## Felis catus NDUFB4 – NADH dehydrogenase [ubiquinone] 1 beta subcomplex subunit 4

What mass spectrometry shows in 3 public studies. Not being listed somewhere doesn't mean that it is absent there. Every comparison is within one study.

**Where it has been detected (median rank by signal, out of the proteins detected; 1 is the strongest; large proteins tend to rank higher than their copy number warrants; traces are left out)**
- heart — no. 290 of 530 (1 study)
- skeletal muscle — no. 1000 of 2100 (1 study)
- oocytes — no. 1400 of 3200 (1 study)